## USP1 UDP-sugar pyrophosphorylase 1, Glycine max

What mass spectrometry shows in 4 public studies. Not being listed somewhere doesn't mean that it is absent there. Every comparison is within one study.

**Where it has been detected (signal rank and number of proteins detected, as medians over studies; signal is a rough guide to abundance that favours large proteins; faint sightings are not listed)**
- root: #1500 of 5500 (1 study)
- alternative protein food: #1400 of 4300 (1 study)
- seed: #1700 of 3500 (1 study)
- leaf: #4300 of 7200 (1 study)